Gallus gallus ADP-ribosylation factor-like 8B-like (ARL8BL)

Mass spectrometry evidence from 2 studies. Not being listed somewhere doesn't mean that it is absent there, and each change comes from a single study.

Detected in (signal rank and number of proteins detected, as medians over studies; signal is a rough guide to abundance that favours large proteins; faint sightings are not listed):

brain	rank 3100 of 6300 (1 study)

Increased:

day 15 vs day 1 of chondrogenic culture [chondrogenic micromass cultures from chicken embryonic limb bud chondroprogenitor cells]: 2.7-fold (n=3)
day 6 vs day 1 of chondrogenic culture [chondrogenic micromass cultures from chicken embryonic limb bud chondroprogenitor cells]: 1.8-fold (n=3)